# BCS1 homolog, ubiquinol-cytochrome c reductase complex chaperone (BCS1L), Chlorocebus sabaeus

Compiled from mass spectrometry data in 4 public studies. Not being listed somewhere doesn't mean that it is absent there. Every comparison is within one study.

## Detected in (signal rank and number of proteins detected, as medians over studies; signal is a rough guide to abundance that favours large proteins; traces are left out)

COS-7 cells: no. 1500 of 7900 (1 study)
Vero E6 cells (Chlorocebus sabaeus with Severe acute respiratory syndrome coronavirus 2): no. 1800 of 4400 (3 studies, 880 to 3000)
Vero E6 cells: no. 2300 of 6100 (1 study)